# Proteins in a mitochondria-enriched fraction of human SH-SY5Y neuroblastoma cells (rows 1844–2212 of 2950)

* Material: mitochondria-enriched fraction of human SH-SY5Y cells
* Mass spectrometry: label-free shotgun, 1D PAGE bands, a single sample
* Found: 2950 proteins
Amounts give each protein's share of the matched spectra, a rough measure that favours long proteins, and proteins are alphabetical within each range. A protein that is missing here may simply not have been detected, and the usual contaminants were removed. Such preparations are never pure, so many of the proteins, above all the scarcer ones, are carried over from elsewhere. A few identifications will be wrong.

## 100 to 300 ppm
* Alpha-2-macroglobulin-like protein 1 (A2ML1) [known location: secreted]
* AH receptor-interacting protein (AIP) [known location: cytoplasm]
* Aflatoxin B1 aldehyde reductase member 2 (AKR7A2) [known location: mitochondrion and Golgi]
* Aldehyde dehydrogenase family 3 member A2 (ALDH3A2) [known location: microsome membrane and endoplasmic reticulum]
* Annexin A7 (ANXA7)
* AP-3 complex subunit beta-2 (AP3B2) [known location: cytoplasmic vesicle and clathrin-coated vesicle membrane]
* Arfaptin-1 (ARFIP1) [known location: Golgi]
* ADP-ribosylation factor-related protein 1 (ARFRP1) [known location: Golgi]
* ADP-ribosylation factor-like protein 15 (ARL15)
* ATP synthase peripheral stalk subunit F6, mitochondrial (ATP5PF) [known location: mitochondrion]
* Lipid droplet-regulating VLDL assembly factor AUP1 (AUP1) [known location: endoplasmic reticulum and lipid droplet]
* Dehydrogenase/reductase SDR family member 6 (BDH2) [known location: cytoplasm]
* BH3-interacting domain death agonist (BID) [known location: cytoplasm and mitochondrion]
* Carbonic anhydrase 2 (CA2) [known location: cytoplasm and cell membrane]
* E3 ubiquitin-protein ligase CBL (CBL) [known location: cytoplasm and cell membrane]
* Cdc42 effector protein 4 (CDC42EP4) [known location: endomembrane system and cytoplasm]
* Cyclin-dependent kinase 6 (CDK6) [known location: cytoplasm and nucleus]
* Cofilin-2 (CFL2) [known location: nucleus and cytoplasm]
* Coiled-coil-helix-coiled-coil-helix domain-containing protein 5 (CHCHD5) [known location: mitochondrion]
* Chitinase domain-containing protein 1 (CHID1) [known location: secreted and lysosome]
* Charged multivesicular body protein 5 (CHMP5) [known location: cytoplasm and cytosol]
* Calcineurin B homologous protein 1 (CHP1) [known location: nucleus and cytoplasm]
* CDGSH iron-sulfur domain-containing protein 1 (CISD1) [known location: mitochondrion]
* CDGSH iron-sulfur domain-containing protein 2 (CISD2) [known location: endoplasmic reticulum and mitochondrion]
* CAP-Gly domain-containing linker protein 2 (CLIP2) [known location: cytoplasm and cytoskeleton]
* Clathrin light chain A (CLTA) [known location: cytoplasmic vesicle membrane and membrane]
* Clustered mitochondria protein homolog (CLUH) [known location: cytoplasm and cytoplasmic granule]
* Protein canopy homolog 4 (CNPY4) [known location: secreted]
* Cytochrome c oxidase assembly factor 1 homolog (COA1) [known location: mitochondrion]
* Cytochrome c oxidase assembly factor 4 homolog, mitochondrial (COA4) [known location: mitochondrion]
* Collectin-11 (COLEC11) [known location: secreted]
* Ubiquinone biosynthesis protein COQ4 homolog, mitochondrial (COQ4) [known location: mitochondrion]
* Cytochrome c oxidase subunit 7A2, mitochondrial (COX7A2) [known location: mitochondrion]
* Carboxypeptidase E (CPE) [known location: cytoplasmic vesicle and secretory vesicle]
* Crk-like protein (CRKL)
* Casein kinase I isoform gamma-3 (CSNK1G3) [known location: cytoplasm]
* CTP synthase 1 (CTPS1) [known location: cytoplasm and cytosol]
* Drebrin-like protein (DBNL) [known location: cytoplasm and cytoskeleton]
* DNA damage-binding protein 1 (DDB1) [known location: cytoplasm and nucleus]
* Discoidin domain-containing receptor 2 (DDR2) [known location: cell membrane]
* Protein diaphanous homolog 1 (DIAPH1) [known location: cell membrane and cell projection]
* DnaJ homolog subfamily A member 2 (DNAJA2) [known location: membrane]
* Mitochondrial import inner membrane translocase subunit TIM14 (DNAJC19) [known location: mitochondrion]
* D-aminoacyl-tRNA deacylase 1 (DTD1) [known location: nucleus and cytoplasm]
* Dual specificity protein phosphatase 3 (DUSP3) [known location: nucleus and cytoplasm]
* Ephrin-B1 (EFNB1) [known location: cell membrane and membrane raft]
* Eukaryotic initiation factor 4A-III (EIF4A3) [known location: nucleus and cytoplasm]
* Emerin (EMD) [known location: nucleus]
* Epoxide hydrolase 1 (EPHX1) [known location: microsome membrane and endoplasmic reticulum]
* Epsin-1 (EPN1) [known location: cytoplasm and cell membrane]
* Endoplasmic reticulum-Golgi intermediate compartment protein 1 (ERGIC1) [known location: endoplasmic reticulum and Golgi]
* Exocyst complex component 3 (EXOC3) [known location: cytoplasm and perinuclear region]
* Nuclease EXOG, mitochondrial (EXOG) [known location: mitochondrion]
* Exostosin-like 2 (EXTL2) [known location: endoplasmic reticulum and secreted]
* Exostosin-like 3 (EXTL3) [known location: endoplasmic reticulum and Golgi]
* Protein FAM185A (FAM185A)
* Protein FAM98B (FAM98B) [known location: nucleus and cytoplasm]
* Farnesyl pyrophosphate synthase (FDPS) [known location: cytoplasm]
* Flap endonuclease 1 (FEN1) [known location: nucleus and nucleolus]
* FH1/FH2 domain-containing protein 1 (FHOD1) [known location: cytoplasm and cytoskeleton]
* Acidic fibroblast growth factor intracellular-binding protein (FIBP) [known location: nucleus and endomembrane system]
* Peptidyl-prolyl cis-trans isomerase FKBP3 (FKBP3) [known location: nucleus]
* FERM domain-containing protein 6 (FRMD6) [known location: cytoplasm and cell membrane]
* Far upstream element-binding protein 1 (FUBP1) [known location: nucleus]
* N-acetylgalactosamine-6-sulfatase (GALNS) [known location: lysosome]
* Ganglioside-induced differentiation-associated protein 1-like 1 (GDAP1L1)
* Gem-associated protein 5 (GEMIN5) [known location: nucleus and nucleoplasm]
* FAD-linked sulfhydryl oxidase ALR (GFER) [known location: mitochondrion and cytoplasm]
* Gamma-glutamylcyclotransferase (GGCT)
* PDZ domain-containing protein GIPC1 (GIPC1) [known location: cytoplasm and membrane]
* ARF GTPase-activating protein GIT1 (GIT1) [known location: cytoplasm and synapse]
* Golgi-associated plant pathogenesis-related protein 1 (GLIPR2) [known location: Golgi]
* Glucosamine 6-phosphate N-acetyltransferase (GNPNAT1) [known location: Golgi and endosome membrane]
* Golgin subfamily A member 5 (GOLGA5) [known location: Golgi]
* Glycerol-3-phosphate dehydrogenase 1-like protein (GPD1L) [known location: cytoplasm]
* Gelsolin (GSN) [known location: cytoplasm and cytoskeleton]
* Glutathione synthetase (GSS)
* Beta-glucuronidase (GUSB) [known location: lysosome]
* Histidine--tRNA ligase, cytoplasmic (HARS1) [known location: cytoplasm]
* E3 ubiquitin-protein ligase HECTD1 (HECTD1)
* Heme oxygenase 2 (HMOX2) [known location: microsome membrane and endoplasmic reticulum]
* Heterogeneous nuclear ribonucleoproteins C1/C2 (HNRNPC) [known location: nucleus]
* Heterogeneous nuclear ribonucleoprotein M (HNRNPM) [known location: nucleus and nucleolus]
* Iron-sulfur cluster co-chaperone protein HscB (HSCB) [known location: cytoplasm and mitochondrion]
* 3-keto-steroid reductase/17-beta-hydroxysteroid dehydrogenase 7 (HSD17B7) [known location: endoplasmic reticulum]
* Isoamyl acetate-hydrolyzing esterase 1 homolog (IAH1)
* Iron-sulfur cluster assembly 1 homolog, mitochondrial (ISCA1) [known location: mitochondrion]
* IST1 homolog (IST1) [known location: cytoplasmic vesicle and cytoplasm]
* BTB/POZ domain-containing protein KCTD12 (KCTD12) [known location: presynaptic cell membrane and postsynaptic cell membrane]
* Lysophosphatidylcholine acyltransferase 2 (LPCAT2) [known location: endoplasmic reticulum and Golgi]
* Microtubule-actin cross-linking factor 1, isoforms 1/2/3/4/5 (MACF1) [known location: cytoplasm and cytoskeleton]
* Melanoma-associated antigen D1 (MAGED1) [known location: cytoplasm and cell membrane]
* Endoplasmic reticulum mannosyl-oligosaccharide 1,2-alpha-mannosidase (MAN1B1) [known location: endoplasmic reticulum]
* Mitogen-activated protein kinase 1 (MAPK1) [known location: cytoplasm and cytoskeleton]
* Matrin-3 (MATR3) [known location: nucleus]
* Induced myeloid leukemia cell differentiation protein Mcl-1 (MCL1) [known location: membrane and cytoplasm]
* Malignant T-cell-amplified sequence 1 (MCTS1) [known location: cytoplasm]
* MTOR-associated protein MEAK7 (MEAK7) [known location: membrane and cytoplasm]
* Protein-L-histidine N-pros-methyltransferase (METTL9) [known location: endoplasmic reticulum and mitochondrion]
* Mitoguardin 1 (MIGA1) [known location: mitochondrion]
* Large ribosomal subunit protein bL27m (MRPL27) [known location: mitochondrion]
* Large ribosomal subunit protein mL52 (MRPL52) [known location: mitochondrion]
* Small ribosomal subunit protein bS16m (MRPS16) [known location: mitochondrion]
* Moesin (MSN) [known location: cell membrane and cytoplasm]
* Serine/threonine-protein kinase mTOR (MTOR) [known location: lysosome and endoplasmic reticulum]
* Methionine synthase (MTR) [known location: cytoplasm]
* Peptide chain release factor 1-like, mitochondrial (MTRF1L) [known location: mitochondrion]
* Matrix-remodeling-associated protein 7 (MXRA7) [known location: membrane]
* NAC-alpha domain-containing protein 1 (NACAD) [known location: cytoplasm and nucleus]
* Neogenin (NEO1) [known location: cell membrane]
* Protein Niban 1 (NIBAN1) [known location: cytoplasm and membrane]
* NIF3-like protein 1 (NIF3L1) [known location: cytoplasm and nucleus]
* Neurogenic locus notch homolog protein 2 (NOTCH2) [known location: cell membrane and nucleus]
* Nucleobindin-2 (NUCB2) [known location: Golgi and membrane]
* Nuclear pore complex protein Nup214 (NUP214) [known location: nucleus and nuclear pore complex]
* Platelet-activating factor acetylhydrolase IB subunit alpha2 (PAFAH1B2) [known location: cytoplasm]
* Programmed cell death protein 10 (PDCD10) [known location: cytoplasm and Golgi]
* Protein disulfide-isomerase A5 (PDIA5) [known location: endoplasmic reticulum]
* GPI inositol-deacylase (PGAP1) [known location: endoplasmic reticulum]
* Phosphatidylinositol 5-phosphate 4-kinase type-2 beta (PIP4K2B) [known location: endoplasmic reticulum and cell membrane]
* Proteolipid protein 2 (PLP2) [known location: membrane]
* Serum paraoxonase/arylesterase 2 (PON2) [known location: membrane]
* Neurabin-1 (PPP1R9A) [known location: cytoplasm and cytoskeleton]
* Serine/threonine-protein phosphatase 2A 65 kDa regulatory subunit A beta isoform (PPP2R1B)
* 5'-AMP-activated protein kinase catalytic subunit alpha-1 (PRKAA1) [known location: cytoplasm and nucleus]
* 5'-AMP-activated protein kinase subunit gamma-1 (PRKAG1)
* cAMP-dependent protein kinase type I-alpha regulatory subunit (PRKAR1A) [known location: cell membrane]
* cAMP-dependent protein kinase type II-beta regulatory subunit (PRKAR2B) [known location: cytoplasm and cell membrane]
* Interferon-inducible double-stranded RNA-dependent protein kinase activator A (PRKRA) [known location: cytoplasm and perinuclear region]
* Presenilin-2 (PSEN2) [known location: endoplasmic reticulum and Golgi]
* Phosphoserine phosphatase (PSPH) [known location: cytoplasm and cytosol]
* Prostaglandin E synthase 3 (PTGES3) [known location: cytoplasm]
* Serine/threonine-protein phosphatase 2A activator (PTPA) [known location: cytoplasm and nucleus]
* Tyrosine-protein phosphatase non-receptor type 12 (PTPN12) [known location: cytoplasm and cell junction]
* Tyrosine-protein phosphatase non-receptor type 13 (PTPN13) [known location: cytoplasm and cytoskeleton]
* Peptidyl-tRNA hydrolase (PTRH1)
* Uncharacterized protein FLJ45252 (Q6ZSR9)
* Ras-related protein Rab-27A (RAB27A) [known location: membrane and melanosome]
* Ras-related protein Rab-35 (RAB35) [known location: cell membrane and membrane]
* Ras-related protein Rab-4A (RAB4A) [known location: membrane and cytoplasm]
* Ras-related protein Rab-9A (RAB9A) [known location: cell membrane and endoplasmic reticulum]
* Rho family-interacting cell polarization regulator 1 (RIPOR1) [known location: cytoplasm and Golgi]
* RNA polymerase II-associated protein 3 (RPAP3)
* Large ribosomal subunit protein uL29 (RPL35) [known location: cytoplasm]
* Large ribosomal subunit protein P1 (RPLP1)
* Small ribosomal subunit protein eS24 (RPS24) [known location: cytoplasm and nucleus]
* Small ribosomal subunit protein eS27 (RPS27) [known location: cytoplasm and nucleus]
* Phosphatidylinositol-3-phosphatase SAC1 (SACM1L) [known location: endoplasmic reticulum and Golgi]
* Protein SCO2 homolog, mitochondrial (SCO2) [known location: mitochondrion]
* SCY1-like protein 2 (SCYL2) [known location: cytoplasmic vesicle and clathrin-coated vesicle]
* Syndecan-1 (SDC1) [known location: membrane and secreted]
* Protein sel-1 homolog 1 (SEL1L) [known location: endoplasmic reticulum]
* Small glutamine-rich tetratricopeptide repeat-containing protein alpha (SGTA) [known location: cytoplasm and nucleus]
* Mitochondrial adenyl nucleotide antiporter SLC25A23 (SLC25A23) [known location: mitochondrion]
* Long-chain fatty acid transport protein 4 (SLC27A4) [known location: endoplasmic reticulum]
* Sodium-dependent multivitamin transporter (SLC5A6) [known location: cell membrane and apical cell membrane]
* STE20-like serine/threonine-protein kinase (SLK) [known location: cytoplasm]
* Sorting nexin-6 (SNX6) [known location: early endosome and early endosome membrane]
* Signal transducing adapter molecule 1 (STAM) [known location: cytoplasm and early endosome membrane]
* Dolichyl-diphosphooligosaccharide--protein glycosyltransferase subunit STT3B (STT3B) [known location: endoplasmic reticulum]
* Syntaxin-5 (STX5) [known location: endoplasmic reticulum and Golgi]
* Protein SGT1 homolog (SUGT1) [known location: cytoplasm and nucleus]
* Synapse-associated protein 1 (SYAP1) [known location: cytoplasm and perinuclear region]
* Nesprin-2 (SYNE2) [known location: nucleus and sarcoplasmic reticulum membrane]
* Transgelin-3 (TAGLN3)
* TAR DNA-binding protein 43 (TARDBP) [known location: nucleus and cytoplasm]
* Tubulin-specific chaperone E (TBCE) [known location: cytoplasm and cytoskeleton]
* Tight junction protein 2 (TJP2) [known location: cell junction and adherens junction]
* Transmembrane protein 177 (TMEM177) [known location: mitochondrion]
* Thioredoxin-related transmembrane protein 2 (TMX2) [known location: endoplasmic reticulum and mitochondrion]
* tRNA (guanine(10)-N(2))-methyltransferase TRMT11 (TRMT11) [known location: cytoplasm]
* Ubiquitin-conjugating enzyme E2 variant 2 (UBE2V2)
* Ubiquitin domain-containing protein 2 (UBTD2) [known location: cytoplasm]
* UBX domain-containing protein 6 (UBXN6) [known location: cytoplasm and cytosol]
* Ubiquitin carboxyl-terminal hydrolase 47 (USP47) [known location: cytoplasm]
* Prefoldin subunit 3 (VBP1) [known location: cytoplasm and nucleus]
* Vacuolar protein sorting-associated protein 33A (VPS33A) [known location: cytoplasmic vesicle and late endosome membrane]
* Vacuolar protein sorting-associated protein 37B (VPS37B) [known location: late endosome membrane]
* Wolframin (WFS1) [known location: endoplasmic reticulum and cytoplasmic vesicle]
* Palmitoyltransferase ZDHHC5 (ZDHHC5) [known location: cell membrane and synapse]

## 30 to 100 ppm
* ATP-binding cassette sub-family C member 5 (ABCC5) [known location: basolateral cell membrane and Golgi]
* ATP-binding cassette sub-family F member 1 (ABCF1) [known location: cytoplasm and nucleus]
* Cytoplasmic aconitate hydratase (ACO1) [known location: cytoplasm and cytosol]
* Long-chain-fatty-acid--CoA ligase 4 (ACSL4) [known location: mitochondrion and peroxisome]
* Aminoacylase-1 (ACY1) [known location: cytoplasm]
* Disintegrin and metalloproteinase domain-containing protein 17 (ADAM17) [known location: cell membrane]
* A disintegrin and metalloproteinase with thrombospondin motifs 9 (ADAMTS9) [known location: secreted and extracellular space]
* Adenylate cyclase type 6 (ADCY6) [known location: cell membrane and cell projection]
* N(4)-(beta-N-acetylglucosaminyl)-L-asparaginase (AGA) [known location: lysosome]
* Arf-GAP with GTPase, ANK repeat and PH domain-containing protein 3 (AGAP3) [known location: cytoplasm]
* Arf-GAP domain and FG repeat-containing protein 1 (AGFG1) [known location: nucleus and cytoplasmic vesicle]
* Adenylate kinase isoenzyme 1 (AK1) [known location: cytoplasm]
* Dolichyl-phosphate beta-glucosyltransferase (ALG5) [known location: endoplasmic reticulum]
* Protein angel homolog 2 (ANGEL2)
* Rabankyrin-5 (ANKFY1) [known location: cytoplasm and endosome membrane]
* Adenine nucleotide translocase lysine N-methyltransferase (ANTKMT) [known location: mitochondrion]
* AP-1 complex subunit mu-1 (AP1M1) [known location: Golgi and cytoplasmic vesicle]
* Rho guanine nucleotide exchange factor 40 (ARHGEF40) [known location: cytoplasm]
* Rho guanine nucleotide exchange factor 7 (ARHGEF7) [known location: cell junction and focal adhesion]
* ADP-ribosylation factor-like protein 3 (ARL3) [known location: Golgi and cytoplasm]
* ADP-ribosylation factor-like protein 8B (ARL8B) [known location: late endosome membrane and lysosome]
* V-type proton ATPase subunit S1 (ATP6AP1) [known location: endoplasmic reticulum and cytoplasmic vesicle]
* Beta-1,3-galactosyltransferase 6 (B3GALT6) [known location: Golgi]
* Large proline-rich protein BAG6 (BAG6) [known location: cytoplasm and cytosol]
* Flavin reductase (NADPH) (BLVRB) [known location: cytoplasm]
* Calbindin (CALB1)
* Soluble calcium-activated nucleotidase 1 (CANT1) [known location: endoplasmic reticulum and Golgi]
* Probable cysteine--tRNA ligase, mitochondrial (CARS2) [known location: mitochondrion]
* Cystathionine beta-synthase (CBS) [known location: cytoplasm and nucleus]
* Cyclin-dependent kinase 16 (CDK16) [known location: cytoplasm and cytoplasmic vesicle]
* Cadherin EGF LAG seven-pass G-type receptor 2 (CELSR2) [known location: cell membrane]
* Chromogranin-A (CHGA) [known location: secreted and cytoplasmic vesicle]
* Charged multivesicular body protein 4b (CHMP4B) [known location: cytoplasm and cytosol]
* Charged multivesicular body protein 6 (CHMP6) [known location: endomembrane system and endosome membrane]
* Cold-inducible RNA-binding protein (CIRBP) [known location: nucleus and nucleoplasm]
* Metal transporter CNNM1 (CNNM1) [known location: cell membrane]
* Protein canopy homolog 3 (CNPY3) [known location: endoplasmic reticulum]
* COP9 signalosome complex subunit 6 (COPS6) [known location: nucleus and cytoplasm]
* Tyrosine-protein kinase CSK (CSK) [known location: cytoplasm and cell membrane]
* Neuronal migration protein doublecortin (DCX) [known location: cytoplasm and cell projection]
* DDRGK domain-containing protein 1 (DDRGK1) [known location: endoplasmic reticulum]
* Spliceosome RNA helicase DDX39B (DDX39B) [known location: nucleus and cytoplasm]
* Dehydrogenase/reductase SDR family member 7B (DHRS7B) [known location: endoplasmic reticulum]
* Putative ATP-dependent RNA helicase DHX57 (DHX57)
* Disks large homolog 5 (DLG5) [known location: cell junction and cell membrane]
* Dynamin-1 (DNM1) [known location: cell membrane and membrane]
* Developmentally-regulated GTP-binding protein 2 (DRG2) [known location: nucleus and cytoplasm]
* Cytoplasmic dynein 1 light intermediate chain 1 (DYNC1LI1) [known location: cytoplasm and chromosome]
* Cytoplasmic dynein 1 light intermediate chain 2 (DYNC1LI2) [known location: cytoplasm and cytoskeleton]
* Endonuclease/exonuclease/phosphatase family domain-containing protein 1 (EEPD1)
* EF-hand domain-containing protein D2 (EFHD2) [known location: membrane raft]
* Eukaryotic translation initiation factor 3 subunit H (EIF3H) [known location: cytoplasm]
* ER membrane protein complex subunit 3 (EMC3) [known location: endoplasmic reticulum]
* ER membrane protein complex subunit 8 (EMC8) [known location: endoplasmic reticulum]
* Ephrin type-A receptor 2 (EPHA2) [known location: cell membrane and cell projection]
* Epsin-2 (EPN2) [known location: cytoplasm and cytoplasmic vesicle]
* Endoplasmic reticulum-Golgi intermediate compartment protein 2 (ERGIC2) [known location: endoplasmic reticulum and Golgi]
* Protein eva-1 homolog B (EVA1B) [known location: membrane]
* Fatty acid-binding protein 5 (FABP5) [known location: cytoplasm and nucleus]
* Acyl-CoA 6-desaturase (FADS2) [known location: endoplasmic reticulum]
* Glycosaminoglycan xylosylkinase (FAM20B) [known location: Golgi]
* FERM, ARHGEF and pleckstrin domain-containing protein 2 (FARP2)
* Squalene synthase (FDFT1) [known location: endoplasmic reticulum]
* Peptidyl-prolyl cis-trans isomerase FKBP7 (FKBP7) [known location: endoplasmic reticulum]
* RNA-binding protein FUS (FUS) [known location: nucleus]
* Frataxin, mitochondrial (FXN) [known location: mitochondrion and cytoplasm]
* Polypeptide N-acetylgalactosaminyltransferase 6 (GALNT6) [known location: Golgi]
* Beta-galactosidase-1-like protein 2 (GLB1L2) [known location: secreted]
* Guanine nucleotide-binding protein subunit beta-4 (GNB4)
* Guanine nucleotide-binding protein G(I)/G(S)/G(O) subunit gamma-4 (GNG4) [known location: cell membrane]
* Guanine nucleotide-binding protein-like 1 (GNL1)
* Golgi membrane protein 1 (GOLM1) [known location: Golgi]
* Glycogen synthase kinase-3 alpha (GSK3A)
* Glycogen synthase kinase-3 beta (GSK3B) [known location: cytoplasm and nucleus]
* Histone H1.4 (H1-4/H1-3/H1-2) [known location: nucleus and chromosome]
* Huntingtin-interacting protein 1-related protein (HIP1R) [known location: cytoplasm and perinuclear region]
* Heterogeneous nuclear ribonucleoprotein A/B (HNRNPAB) [known location: nucleus and cytoplasm]
* Protein Hook homolog 3 (HOOK3) [known location: cytoplasm and cytoskeleton]
* Heat shock-related 70 kDa protein 2 (HSPA2) [known location: cytoplasm and cytoskeleton]
* Jupiter microtubule associated homolog 2 (JPT2) [known location: cytoplasm and nucleus]
* Kinesin-like protein KIF2A (KIF2A) [known location: cytoplasm and cytoskeleton]
* GTPase KRas (KRAS) [known location: cell membrane and endomembrane system]
* Galectin-3 (LGALS3) [known location: cytoplasm and nucleus]
* Lipoyl synthase, mitochondrial (LIAS) [known location: mitochondrion]
* Octanoyl-[acyl-carrier-protein]:protein N-octanoyltransferase LIPT2, mitochondrial (LIPT2) [known location: mitochondrion]
* Leucine-rich repeat-containing protein 40 (LRRC40)
* Cation-dependent mannose-6-phosphate receptor (M6PR) [known location: lysosome]
* Mitotic spindle assembly checkpoint protein MAD2A (MAD2L1) [known location: nucleus and chromosome]
* Mannosyl-oligosaccharide 1,2-alpha-mannosidase IA (MAN1A1) [known location: Golgi]
* Epididymis-specific alpha-mannosidase (MAN2B2) [known location: secreted]
* Microtubule-associated protein 1A (MAP1A) [known location: cytoplasm and cytoskeleton]
* Colorectal mutant cancer protein (MCC) [known location: cell membrane and cell projection]
* Protein AF1q (MLLT11) [known location: nucleus and cytoplasm]
* 72 kDa type IV collagenase (MMP2) [known location: secreted and extracellular space]
* MAGUK p55 subfamily member 2 (MPP2) [known location: cytoplasm and cytoskeleton]
* Large ribosomal subunit protein mL54 (MRPL54) [known location: mitochondrion]
* Bifunctional methylenetetrahydrofolate dehydrogenase/cyclohydrolase 2, mitochondrial (MTHFD2L) [known location: mitochondrion]
* Peptide chain release factor 1, mitochondrial (MTRF1) [known location: mitochondrion]
* Mitotic-spindle organizing protein 2B (MZT2B/MZT2A) [known location: cytoplasm and cytoskeleton]
* N-alpha-acetyltransferase 25, NatB auxiliary subunit (NAA25) [known location: cytoplasm]
* N-acetyl-D-glucosamine kinase (NAGK)
* Gamma-soluble NSF attachment protein (NAPG) [known location: membrane and Golgi]
* Neurochondrin (NCDN) [known location: cytoplasm and cytosol]
* NADH dehydrogenase [ubiquinone] 1 alpha subcomplex subunit 5 (NDUFA5) [known location: mitochondrion]
* Serine/threonine-protein kinase Nek9 (NEK9) [known location: cytoplasm and nucleus]
* Sialidase-1 (NEU1) [known location: lysosome and cell membrane]
* Cytosolic purine 5'-nucleotidase (NT5C2) [known location: cytoplasm and cytosol]
* Nuclear pore complex protein Nup133 (NUP133) [known location: nucleus and nuclear pore complex]
* UDP-N-acetylglucosamine--peptide N-acetylglucosaminyltransferase 110 kDa subunit (OGT) [known location: nucleus and cytoplasm]
* Prolyl 4-hydroxylase subunit alpha-2 (P4HA2) [known location: endoplasmic reticulum]
* Astrocytic phosphoprotein PEA-15 (PEA15) [known location: cytoplasm]
* Peroxisomal membrane protein 11B (PEX11B) [known location: peroxisome]
* Prefoldin subunit 5 (PFDN5) [known location: nucleus and cytoplasm]
* Phosphatidylinositol transfer protein alpha isoform (PITPNA) [known location: cytoplasm and nucleus]
* PI-PLC X domain-containing protein 3 (PLCXD3) [known location: cytoplasm]
* Pyridoxal phosphate homeostasis protein (PLPBP)
* Plastin-1 (PLS1) [known location: cytoplasm and cell projection]
* GDP-fucose protein O-fucosyltransferase 1 (POFUT1) [known location: endoplasmic reticulum]
* Protein phosphatase 1 regulatory subunit 16A (PPP1R16A) [known location: cell membrane]
* Serine/threonine-protein phosphatase 2A 55 kDa regulatory subunit B alpha isoform (PPP2R2A)
* cAMP-dependent protein kinase catalytic subunit beta (PRKACB) [known location: cytoplasm and cell membrane]
* Protein arginine N-methyltransferase 1 (PRMT1) [known location: nucleus and nucleoplasm]
* Pre-mRNA-processing factor 19 (PRPF19) [known location: nucleus and nucleoplasm]
* 26S proteasome regulatory subunit 4 (PSMC1) [known location: cytoplasm and nucleus]
* 26S proteasome regulatory subunit 10B (PSMC6) [known location: cytoplasm and nucleus]
* Transcriptional regulator protein Pur-beta (PURB) [known location: nucleus]
* Ras-related protein Rab-8B (RAB8B) [known location: cell membrane and cytoplasmic vesicle]
* Ral GTPase-activating protein subunit alpha-1 (RALGAPA1) [known location: cytoplasm and nucleus]
* Protein RER1 (RER1) [known location: Golgi]
* Reticulophagy regulator 3 (RETREG3) [known location: endoplasmic reticulum]
* Rho-related BTB domain-containing protein 3 (RHOBTB3) [known location: Golgi]
* Ribonuclease T2 (RNASET2) [known location: secreted and lysosome]
* Rho-associated protein kinase 1 (ROCK1) [known location: cytoplasm and cytoskeleton]
* Large ribosomal subunit protein eL22 (RPL22) [known location: cytoplasm]
* Large ribosomal subunit protein uL24 (RPL26) [known location: cytoplasm]
* Small ribosomal subunit protein uS8 (RPS15A) [known location: cytoplasm and nucleus]
* Small ribosomal subunit protein uS10 (RPS20) [known location: cytoplasm]
* Regulatory-associated protein of mTOR (RPTOR) [known location: lysosome and cytoplasm]
* Ribonucleoside-diphosphate reductase large subunit (RRM1) [known location: cytoplasm]
* Reticulon-3 (RTN3) [known location: endoplasmic reticulum and Golgi]
* Succinate dehydrogenase assembly factor 3, mitochondrial (SDHAF3) [known location: mitochondrion]
* Septin-5 (SEPTIN5) [known location: cytoplasm and cytoskeleton]
* Vesicle transport protein SFT2C (SFT2D3) [known location: membrane]
* Endophilin-A2 (SH3GL1) [known location: cytoplasm and early endosome membrane]
* Endophilin-B2 (SH3GLB2) [known location: cytoplasm]
* SLAIN motif-containing protein 2 (SLAIN2) [known location: cytoplasm and cytoskeleton]
* Solute carrier family 25 member 33 (SLC25A33) [known location: mitochondrion]
* Solute carrier family 25 member 35 (SLC25A35) [known location: mitochondrion]
* Adenosine 3'-phospho 5'-phosphosulfate transporter 1 (SLC35B2) [known location: Golgi]
* Choline transporter-like protein 1 (SLC44A1) [known location: cell membrane and mitochondrion]
* Electroneutral sodium bicarbonate exchanger 1 (SLC4A8) [known location: apical cell membrane and basolateral cell membrane]
* High affinity cationic amino acid transporter 1 (SLC7A1) [known location: cell membrane]
* Synaptosomal-associated protein 29 (SNAP29) [known location: cytoplasm and Golgi]
* SNARE-associated protein Snapin (SNAPIN) [known location: membrane and cytoplasm]
* Sorting nexin-3 (SNX3) [known location: early endosome and cytoplasmic vesicle]
* Sorting nexin-4 (SNX4) [known location: early endosome membrane]
* VPS10 domain-containing receptor SorCS1 (SORCS1) [known location: membrane]
* Protein spinster homolog 1 (SPNS1) [known location: lysosome and mitochondrion]
* Sorcin (SRI) [known location: cytoplasm and sarcoplasmic reticulum membrane]
* Signal recognition particle 14 kDa protein (SRP14) [known location: cytoplasm]
* Lupus La protein (SSB) [known location: nucleus]
* Stathmin-2 (STMN2) [known location: cytoplasm and perinuclear region]
* Striatin-3 (STRN3) [known location: cytoplasm and membrane]
* Syntaxin-12 (STX12) [known location: endosome membrane and Golgi]
* Syntaxin-16 (STX16) [known location: Golgi and cytoplasm]
* Synaptic vesicle glycoprotein 2A (SV2A) [known location: presynapse and cytoplasmic vesicle]
* Protein TANC2 (TANC2) [known location: cell projection and dendritic spine]
* TBC1 domain family member 10B (TBC1D10B) [known location: cytoplasm and cell membrane]
* Tectonin beta-propeller repeat-containing protein 1 (TECPR1) [known location: cytoplasmic vesicle and autophagosome membrane]
* Testin (TES) [known location: cytoplasm and cell junction]
* Transketolase (TKT)
* Transmembrane 9 superfamily member 3 (TM9SF3) [known location: membrane]
* Transmembrane emp24 domain-containing protein 1 (TMED1) [known location: cell membrane and endoplasmic reticulum]
* Voltage-gated monoatomic cation channel TMEM109 (TMEM109) [known location: nucleus and endoplasmic reticulum]
* Transmembrane protein 143 (TMEM143) [known location: membrane]
* Cell cycle control protein 50A (TMEM30A) [known location: membrane and cell membrane]
* Thiol S-methyltransferase TMT1A (TMT1A) [known location: lipid droplet and endoplasmic reticulum]
* Protein disulfide-isomerase TMX3 (TMX3) [known location: endoplasmic reticulum]
* TNF receptor-associated factor 2 (TRAF2) [known location: cytoplasm]
* Translocating chain-associated membrane protein 1 (TRAM1) [known location: endoplasmic reticulum]
* Protein tweety homolog 3 (TTYH3) [known location: cell membrane]
* Ubiquitin-like modifier-activating enzyme 6 (UBA6)
* Ubiquitin-associated domain-containing protein 2 (UBAC2) [known location: endoplasmic reticulum]
* NEDD8-conjugating enzyme Ubc12 (UBE2M)
* Ubiquitin-protein ligase E3A (UBE3A) [known location: cytoplasm and nucleus]
* Ubiquitin carboxyl-terminal hydrolase 24 (USP24)
* Vacuolar protein sorting-associated protein 4B (VPS4B) [known location: late endosome membrane]
* WD repeat-containing protein 48 (WDR48) [known location: nucleus and cytoplasm]
* Protein ZNRD2 (ZNRD2) [known location: cytoplasm]